## Positive-mode metabolite changes in human BT-474 breast cancer cells after 200 nM GSK2194069

BT-474 human breast cancer cells were treated for 24 h with 200 nM GSK2194069 or with DMSO vehicle, and their intracellular metabolites were measured by positive-mode HILIC mass spectrometry. GSK2194069 inhibits fatty acid synthase (FASN), which consumes malonyl-CoA to build long-chain fatty acids.

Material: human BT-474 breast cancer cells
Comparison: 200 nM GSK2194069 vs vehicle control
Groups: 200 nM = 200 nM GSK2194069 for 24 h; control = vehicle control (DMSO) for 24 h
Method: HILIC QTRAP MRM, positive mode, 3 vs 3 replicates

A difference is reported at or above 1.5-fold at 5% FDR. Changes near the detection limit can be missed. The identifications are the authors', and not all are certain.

Of 36 compounds compared, 1 was higher and 2 lower in “200 nM” than in “control”.

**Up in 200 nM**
Name	Fold change	Replicates agreeing
Malonyl-CoA	14×	3/3

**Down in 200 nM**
Name	Fold change	Replicates agreeing
Myristoyl-CoA	5.6×	3/3
Nicotinamide	1.6×	3/3

Malonyl-CoA, the FASN substrate, accumulates and myristoyl-CoA falls, which is consistent with blocked fatty acid synthesis. Nicotinamide shows a small decrease.